**Negative-mode lipidome of the medulla in aged C57BL/6N mice**

The medulla oblongata was dissected from PBS-perfused male and female C57BL/6N mice aged 92 weeks, as part of an atlas of ten brain regions. Lipids were extracted with methanol and methyl tert-butyl ether and measured by reversed-phase LC-MS in negative ion mode. This mode favours free fatty acids and acidic or ethanolamine phospholipids such as PE, PS, PI and PG.

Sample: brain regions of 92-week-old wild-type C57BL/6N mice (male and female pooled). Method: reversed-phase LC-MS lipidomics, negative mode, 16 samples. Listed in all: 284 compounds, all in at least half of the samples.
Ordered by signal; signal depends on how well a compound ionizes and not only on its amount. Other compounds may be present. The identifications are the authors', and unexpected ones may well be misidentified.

| rank | metabolite | found in |
| --- | --- | --- |
| 1 | FA 18:0 | 16/16 |
| 2 | GlcCer 18:1;O2/24:1 | 16/16 |
| 3 | Arachidonic acid | 16/16 |
| 4 | PE 18:0_22:6 | 16/16 |
| 5 | PE O-36:3 or PE P-36:2 | 16/16 |
| 6 | PI 18:0_20:4 | 16/16 |
| 7 | PE P-36:1 or PE O-36:2 | 16/16 |
| 8 | PE O-38:3 or PE P-38:2 | 16/16 |
| 9 | PE 18:0_20:4 | 16/16 |
| 10 | PE O-40:7 | 16/16 |
| 11 | PS 18:0_22:6 | 16/16 |
| 12 | Docosahexaenoic acid | 16/16 |
| 13 | PE O-38:2 or PE P-38:1 | 16/16 |
| 14 | PE 18:0_18:1 | 16/16 |
| 15 | PE P-34:1 or PE O-34:2 | 16/16 |
| 16 | PC 34:1 | 16/16 |
| 17 | PS 18:0_18:1 | 16/16 |
| 18 | PE O-41:2 or PE P-41:1 | 16/16 |
| 19 | PE 18:1_18:1 | 16/16 |
| 20 | PE P-38:4 or PE O-38:5 | 16/16 |
| 21 | Cer 36:1;O2 | 16/16 |
| 22 | PE O-38:6 or PE P-38:5 | 16/16 |
| 23 | PE O-40:6 or PE P-40:5 | 16/16 |
| 24 | PE 16:0_18:1 | 16/16 |
| 25 | PE O-40:8 or PE P-40:7 | 16/16 |
| 26 | GlcCer 18:1;O2/22:0 | 16/16 |
| 27 | PE 18:1_20:4 | 16/16 |
| 28 | PI 16:0_20:4 | 16/16 |
| 29 | FA 20:1 | 16/16 |
| 30 | PE O-38:5 or PE P-38:4 | 16/16 |
| 31 | PE 18:0_22:4 | 16/16 |
| 32 | PS 18:1_18:1 | 16/16 |
| 33 | PE 18:1_22:6 | 16/16 |
| 34 | GlcCer 41:1;O2 | 16/16 |
| 35 | PC 38:6 | 16/16 |
| 36 | PI 18:1_20:4 | 16/16 |
| 37 | PI 18:0_22:6 | 16/16 |
| 38 | FA 22:4 | 16/16 |
| 39 | PS 18:0_20:4 | 16/16 |
| 40 | PG 16:0_18:1 | 16/16 |
| 41 | PI 16:0_22:6 | 16/16 |
| 42 | SM 42:2;O2 | 16/16 |
| 43 | PE 18:1_20:1 | 16/16 |
| 44 | PI 16:0_18:1 | 16/16 |
| 45 | PE O-40:3 or PE P-40:2 | 16/16 |
| 46 | Cer 42:2;O2 | 16/16 |
| 47 | PE 22:4_22:6 | 16/16 |
| 48 | PC 36:2 | 16/16 |
| 49 | PC 36:4 | 16/16 |
| 50 | PE O-36:5 or PE P-36:4 | 16/16 |
| 51 | PE 18:0_20:1 | 16/16 |
| 52 | Cer 38:1;O2 | 16/16 |
| 53 | Nervonic acid | 16/16 |
| 54 | PI 18:0_22:4 | 16/16 |
| 55 | PC 38:4 | 16/16 |
| 56 | LPE 20:4 | 16/16 |
| 57 | PE O-18:0_18:1 | 16/16 |
| 58 | PE O-40:2 or PE P-40:1 | 16/16 |
| 59 | Palmitoleic acid | 16/16 |
| 60 | Margaric acid | 16/16 |
| 61 | Arachidic acid | 16/16 |
| 62 | Dihomo-gamma-linolenic acid | 16/16 |
| 63 | FA 24:0 | 16/16 |
| 64 | PI 16:0_20:1 | 16/16 |
| 65 | Linoleic acid | 16/16 |
| 66 | PG 22:6_22:6 | 16/16 |
| 67 | PE O-18:0_20:1 | 16/16 |
| 68 | LPE 22:4 | 16/16 |
| 69 | PE O-16:0_18:1 | 16/16 |
| 70 | PS 16:0_18:1 | 16/16 |
| 71 | PC 34:2 | 16/16 |
| 72 | Erucic acid | 16/16 |
| 73 | PE O-18:0_20:4 | 16/16 |
| 74 | GlcCer 38:1;O2 | 16/16 |
| 75 | PE 16:0_22:4 | 16/16 |
| 76 | PE P-38:3 or PE O-38:4 | 16/16 |
| 77 | PS 18:0_20:1 | 16/16 |
| 78 | PE O-16:0_20:4 | 16/16 |
| 79 | PE O-35:2 or PE P-35:1 | 16/16 |
| 80 | PE O-36:2 or PE P-36:1 | 16/16 |
| 81 | Behenic acid | 16/16 |
| 82 | OxPS 18:0_20:5+3O | 16/16 |
| 83 | Cholesterol sulfate | 16/16 |
| 84 | PE P-40:5 or PE O-40:6 | 16/16 |
| 85 | PG 16:0_16:0 | 16/16 |
| 86 | PE O-39:7 or PE P-39:6 | 16/16 |
| 87 | PE O-42:3 or PE P-42:2 | 16/16 |
| 88 | PE O-34:1 or PE P-34:0 | 16/16 |
| 89 | PS 22:6_22:6 | 16/16 |
| 90 | PE 18:1_20:2 or PE 20:1_18:2 | 16/16 |
| 91 | PG 18:0_20:4 | 16/16 |
| 92 | Cer 40:1;O2 | 16/16 |
| 93 | PS 16:0_22:5 | 16/16 |
| 94 | PE 20:1_20:4 | 16/16 |
| 95 | PE O-42:6 or PE P-42:5 | 16/16 |
| 96 | PI 16:0_16:0 | 16/16 |
| 97 | PC 38:2 | 16/16 |
| 98 | PE O-18:0_22:4 | 16/16 |
| 99 | PE O-37:3 or PE P-37:2 | 16/16 |
| 100 | PS 18:0_20:3 | 16/16 |
| 101 | PE O-40:7 or PE P-40:6 | 16/16 |
| 102 | PE P-40:4 or PE O-40:5 | 16/16 |
| 103 | Lauric acid | 16/16 |
| 104 | PE O-42:7 or PE P-42:6 | 16/16 |
| 105 | PE 18:0_22:5 | 16/16 |
| 106 | FA 23:0 | 16/16 |
| 107 | PC O-34:1 | 16/16 |
| 108 | PE O-42:5 or PE P-42:4 | 16/16 |
| 109 | FA 20:2 | 16/16 |
| 110 | PE O-16:0_22:4 | 16/16 |
| 111 | PE O-37:2 or PE P-37:1 | 16/16 |
| 112 | PE P-39:1 or PE O-39:2 | 16/16 |
| 113 | PE O-38:1 or PE P-38:0 | 16/16 |
| 114 | PS 18:1_20:1 | 16/16 |
| 115 | PC O-34:2 | 16/16 |
| 116 | SM 38:1;O2 | 16/16 |
| 117 | GlcCer 34:2;O2 | 16/16 |
| 118 | FA 22:5 | 16/16 |
| 119 | FA 26:1 | 16/16 |
| 120 | PE O-34:3 or PE P-34:2 | 16/16 |
| 121 | SM 36:2;O2 | 16/16 |
| 122 | PE O-40:9 or PE P-40:8 | 16/16 |
| 123 | FA 20:3 | 16/16 |
| 124 | Cer 34:1;O2 | 16/16 |
| 125 | PE O-40:5 or PE P-40:4 | 16/16 |
| 126 | FA 9:0 | 16/16 |
| 127 | LPI 18:0 | 16/16 |
| 128 | PE 18:2_20:4 | 16/16 |
| 129 | PE 20:0_22:6 | 16/16 |
| 130 | PE O-40:4 or PE P-40:3 | 16/16 |
| 131 | PE 34:2 | 16/16 |
| 132 | PE O-36:1 or PE P-36:0 | 16/16 |
| 133 | Cerotic acid | 16/16 |
| 134 | Pentadecylic acid | 16/16 |
| 135 | PI 18:0_18:2 | 16/16 |
| 136 | PE O-38:4 or PE P-38:3 | 16/16 |
| 137 | FA 19:0 | 16/16 |
| 138 | PE O-42:8 or PE P-42:7 | 16/16 |
| 139 | PE 18:1_22:1 | 16/16 |
| 140 | PG 16:0_20:4 | 16/16 |
| 141 | PE 24:0_18:1 | 16/16 |
| 142 | PE 17:0_22:6 | 16/16 |
| 143 | PS 17:0_18:1 | 16/16 |
| 144 | OxPE 18:1_20:3+1O | 16/16 |
| 145 | PS 40:7 | 16/16 |
| 146 | PE O-39:5 or PE P-39:4 | 16/16 |
| 147 | FA 19:1 | 16/16 |
| 148 | FA 25:0 | 16/16 |
| 149 | PE O-32:1 or PE P-32:0 | 16/16 |
| 150 | PE 18:0_22:1 | 16/16 |
| 151 | EPA | 16/16 |
| 152 | PE 16:0_16:1 | 16/16 |
| 153 | PS 18:1_22:1 | 16/16 |
| 154 | PI 18:1_22:6 | 16/16 |
| 155 | FA 17:1 | 16/16 |
| 156 | PS 18:1_24:1 | 16/16 |
| 157 | PG 18:0_18:1 | 16/16 |
| 158 | PG 18:1_18:1 | 16/16 |
| 159 | PI 17:0_20:4 | 16/16 |
| 160 | PE 18:0_20:2 | 16/16 |
| 161 | PE O-32:2 or PE P-32:1 | 16/16 |
| 162 | PS 18:0_22:5 | 16/16 |
| 163 | FA 21:0 | 16/16 |
| 164 | PE O-37:5 or PE P-37:4 | 16/16 |
| 165 | PS 22:0_18:1 | 16/16 |
| 166 | PI 20:1_20:4 | 16/16 |
| 167 | PE O-35:3 or PE P-35:2 | 16/16 |
| 168 | PE 20:0_20:4 | 16/16 |
| 169 | PE O-42:2 or PE P-42:1 | 16/16 |
| 170 | PE 18:1_24:1 | 16/16 |
| 171 | FA 24:4 | 16/16 |
| 172 | LPG 18:1 | 16/16 |
| 173 | PE O-18:0_22:1 | 16/16 |
| 174 | PG 16:0_22:6 | 16/16 |
| 175 | PE O-38:7 or PE P-38:6 | 16/16 |
| 176 | PG 20:4_22:6 | 16/16 |
| 177 | PI 16:0_20:3 | 16/16 |
| 178 | PC 38:3 | 16/16 |
| 179 | Capric acid | 16/16 |
| 180 | SM 40:1;O2 | 14/16 |
| 181 | PC 40:4 | 16/16 |
| 182 | PS 20:1_22:6 | 16/16 |
| 183 | PS O-19:0_18:1 | 16/16 |
| 184 | PE O-22:2_22:4 or PE P-22:1_22:4 | 16/16 |
| 185 | PS 22:5_22:6 | 16/16 |
| 186 | FA 24:6 | 16/16 |
| 187 | PG 17:0_18:1 | 16/16 |
| 188 | PE 23:0_18:1 | 16/16 |
| 189 | PI O-18:1_20:4 or PI P-18:0_20:4 | 16/16 |
| 190 | PE 17:1_18:1 | 16/16 |
| 191 | FA 15:0 | 16/16 |
| 192 | PE 16:0_16:0 | 16/16 |
| 193 | PS 16:0_20:4 | 16/16 |
| 194 | PE 20:4_22:4 | 16/16 |
| 195 | PI 18:2_20:4 | 16/16 |
| 196 | LPI 20:4 | 16/16 |
| 197 | LPE 22:5 | 14/16 |
| 198 | PG 18:1_20:4 | 16/16 |
| 199 | SM 36:0;O2 | 16/16 |
| 200 | FA 22:3 | 16/16 |
| 201 | PI 18:0_20:1 | 16/16 |
| 202 | PI O-16:0_20:4 | 16/16 |
| 203 | Montanic acid | 16/16 |
| 204 | PE 18:1_18:3 | 16/16 |
| 205 | PS 22:4_22:6 | 16/16 |
| 206 | LPI 16:0 | 16/16 |
| 207 | PS 20:4_22:6 | 16/16 |
| 208 | PG 20:4_20:4 | 16/16 |
| 209 | PE 18:1_19:1 | 16/16 |
| 210 | PC O-36:3 | 16/16 |
| 211 | PE 17:1_20:4 | 14/16 |
| 212 | PI 16:0_18:2 | 16/16 |
| 213 | PE O-42:4 or PE P-42:3 | 16/16 |
| 214 | PI O-18:2_20:4 or PI P-18:1_20:4 | 16/16 |
| 215 | LPC 18:0 | 16/16 |
| 216 | LPG 22:6 | 16/16 |
| 217 | LPS 18:1 | 16/16 |
| 218 | FA 22:2 | 16/16 |
| 219 | PE O-36:4 or PE P-36:3 | 16/16 |
| 220 | Cer 40:2;O2 | 16/16 |
| 221 | PI 20:4_20:4 | 16/16 |
| 222 | PG 18:0_22:6 | 16/16 |
| 223 | PE O-37:7 or PE P-37:6 | 15/16 |
| 224 | PE 19:0_20:4 | 16/16 |
| 225 | LPS 18:0 | 16/16 |
| 226 | SM 42:3;O2 | 16/16 |
| 227 | PI 16:0_20:5 | 16/16 |
| 228 | PE O-18:0_16:0 | 16/16 |
| 229 | PS 20:4_20:4 | 16/16 |
| 230 | FA 13:0 | 16/16 |
| 231 | PE O-33:2 or PE P-33:1 | 16/16 |
| 232 | PG 18:1_18:2 | 16/16 |
| 233 | FA 24:2 | 16/16 |
| 234 | PS O-18:1_22:6 or PS P-18:0_22:6 | 16/16 |
| 235 | PS 17:1_18:1 | 16/16 |
| 236 | PI 17:0_22:6 | 16/16 |
| 237 | Physeteric acid | 15/16 |
| 238 | PG 18:1_22:6 | 16/16 |
| 239 | PI 14:0_16:0 | 16/16 |
| 240 | FA 18:2 | 16/16 |
| 241 | PI 20:4_22:6 | 16/16 |
| 242 | PE O-17:0_22:6 | 16/16 |
| 243 | PI O-18:0_20:4 | 16/16 |
| 244 | PE 34:3 | 14/16 |
| 245 | PI 19:0_20:4 | 16/16 |
| 246 | PI 20:3_20:4 | 16/16 |
| 247 | PE O-40:1 or PE P-40:0 | 16/16 |
| 248 | LPS 22:6 | 16/16 |
| 249 | PE O-36:6 or PE P-36:5 | 16/16 |
| 250 | PG 16:1_18:1 | 16/16 |
| 251 | PE O-18:0_20:0 | 16/16 |
| 252 | PI 16:0_16:1 | 16/16 |
| 253 | PC O-36:4 | 13/16 |
| 254 | PI O-16:0_22:6 | 16/16 |
| 255 | FA 11:0 | 16/16 |
| 256 | PG 22:4_22:6 | 15/16 |
| 257 | PE 20:1_20:2 or PE 18:1_22:2 | 16/16 |
| 258 | FA 21:1 | 16/16 |
| 259 | Cer 42:1;O2 | 15/16 |
| 260 | FA 24:5 | 16/16 |
| 261 | FA 15:1 | 14/16 |
| 262 | PG 22:5_22:6 | 14/16 |
| 263 | LPI 22:6 | 16/16 |
| 264 | PE 36:0 | 16/16 |
| 265 | PA 16:0_20:4 | 16/16 |
| 266 | PA 16:0_18:1 | 16/16 |
| 267 | PS 15:1_18:1 | 12/16 |
| 268 | PC O-36:5 | 15/16 |
| 269 | PE 14:0_22:6 | 12/16 |
| 270 | FAHFA 16:0/2:0 | 11/16 |
| 271 | Cer 40:0;O2 | 16/16 |
| 272 | PS O-16:1_18:1 or PS P-16:0_18:1 | 16/16 |
| 273 | Linolenic acid | 16/16 |
| 274 | PS 41:6 | 14/16 |
| 275 | FA 16:3 | 13/16 |
| 276 | FA 16:2 | 16/16 |
| 277 | Cer 34:0;O2 | 11/16 |
| 278 | Cer 34:2;O2 | 12/16 |
| 279 | PG 16:0_17:0 | 14/16 |
| 280 | PE O-32:3 or PE P-32:2 | 11/16 |
| 281 | PI 18:0_22:5 | 12/16 |
| 282 | FA 16:4 | 13/16 |
| 283 | PE 18:0_20:0 | 15/16 |
| 284 | FAHFA 18:0/2:0 | 14/16 |

Ether-linked and plasmalogen PE species and a 24:1 hexosylceramide rank high, which fits the heavy myelination of the brainstem. The method does not separate glucosyl- from galactosylceramide, and in brain white matter most of this is likely galactosylceramide. Free stearic acid tops the list and free arachidonic acid ranks high, partly because they ionize well in negative mode, and free arachidonic acid can rise through phospholipase activity after death.